# CXADR (CXADR Ig-like cell adhesion molecule) in Sus scrofa [A0A286ZRH9]

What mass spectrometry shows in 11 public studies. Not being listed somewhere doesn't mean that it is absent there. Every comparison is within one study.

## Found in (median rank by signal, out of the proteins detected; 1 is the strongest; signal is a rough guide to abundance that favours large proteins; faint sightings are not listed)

  anterior pituitary cells [no. 480 of 6400 (1 study)]
  ileum [no. 1000 of 3300 (1 study)]
  pancreatic ductal organoids [no. 1700 of 8300 (1 study)]
  jejunum [no. 1200 of 3500 (1 study)]
  stomach fundus [no. 1000 of 2400 (1 study)]
  liver [no. 1800 of 5600 (1 study)]
  proximal colon [no. 1500 of 3500 (1 study)]
  pancreas [no. 2000 of 6500 (2 studies, 1800 to 2300)]
  pituitary gland [no. 2400 of 6400 (1 study)]
  heart left ventricle [no. 2000 of 3500 (1 study)]
  right ventricle [no. 2500 of 5000 (1 study)]
  left ventricle [no. 2600 of 5000 (1 study)]
  left atrium [no. 2800 of 5200 (1 study)]
  lung [no. 2900 of 4600 (1 study)]
  right atrium [no. 3100 of 5200 (1 study)]

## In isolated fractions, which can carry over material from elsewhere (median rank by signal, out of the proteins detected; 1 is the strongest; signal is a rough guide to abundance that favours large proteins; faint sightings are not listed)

  gastric parietal cells, tubulovesicles [no. 220 of 2400 (1 study)]
  gastric parietal cells, stimulation-associated vesicles [no. 240 of 2400 (1 study)]